**lap – Phosphatidylinositol-binding clathrin assembly protein LAP, Drosophila melanogaster**

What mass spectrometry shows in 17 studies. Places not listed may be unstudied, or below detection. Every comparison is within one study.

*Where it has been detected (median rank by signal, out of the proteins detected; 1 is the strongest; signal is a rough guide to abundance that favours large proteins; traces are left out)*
- head: no. 340 of 5300 (3 studies, 210 to 430)
- prepupa: no. 1200 of 6900 (1 study)
- midgut: no. 880 of 2400 (1 study)
- testis: no. 1700 of 5700 (1 study)
- whole body: no. 1300 of 3100 (3 studies, 680 to 1800)
- S2 cells: no. 870 of 1400 (1 study)
- S2 cells (Drosophila melanogaster with Cricket paralysis virus): no. 870 of 1400 (1 study)
- preblastoderm embryo extract: no. 1200 of 2500 (1 study)
- larva: no. 1800 of 5100 (2 studies, 1400 to 2200)
- flight muscle: no. 1400 of 2200 (1 study)
- S2R+ cells: no. 2500 of 4200 (1 study)

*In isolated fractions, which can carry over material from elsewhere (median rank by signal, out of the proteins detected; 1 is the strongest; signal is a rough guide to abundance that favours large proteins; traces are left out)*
- brain, mitochondria: no. 240 of 2000 (1 study)
- L2-4 cells, soluble nuclear extract: no. 730 of 3800 (1 study)
- L2-4 cells, chromatin: no. 1000 of 3400 (1 study)
- S2 cells, lipid droplets: no. 1100 of 4100 (1 study)

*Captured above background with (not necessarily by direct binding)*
- cytosolic V5-TurboID vs lacZ without TurboID — NeutrAvidin pull-downs of biotinylated proteins from fat body of Drosophila melanogaster larvae 6 h after wing imaginal disc ablation — 13-fold (n=3)
- cytosolic V5-TurboID vs lacZ without TurboID — NeutrAvidin pull-downs of biotinylated proteins from fat body of Drosophila melanogaster larvae 0 h after wing imaginal disc ablation — 3.7-fold (n=3)
- cytosolic V5-TurboID vs lacZ without TurboID — NeutrAvidin pull-downs of biotinylated proteins from fat body of non-ablated Drosophila melanogaster larvae, sampled at the 0 h time point — quantified only in cytosolic V5-TurboID (n=3)